Title: Asp-His

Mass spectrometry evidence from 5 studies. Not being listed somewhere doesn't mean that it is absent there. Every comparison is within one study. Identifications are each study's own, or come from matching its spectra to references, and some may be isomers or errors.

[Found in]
• jejunum lumen (Homo sapiens)	1 study
• A549 cells (Homo sapiens)	1 study
• A549 cells (Homo sapiens with Rickettsia parkeri)	1 study
• urine (Homo sapiens)	1 study
• cecal contents (Mus musculus)	1 study
• cecal contents (Mus musculus with Eggerthella lenta)	1 study
• large intestine contents (Mus musculus)	1 study
• large intestine contents (Mus musculus with Eggerthella lenta)	1 study
• small intestine contents (Mus musculus)	1 study
• small intestine contents (Mus musculus with Eggerthella lenta)	1 study
• blood serum (Mus musculus)	1 study
• small intestine lumen (microbial community with Homo sapiens)	1 study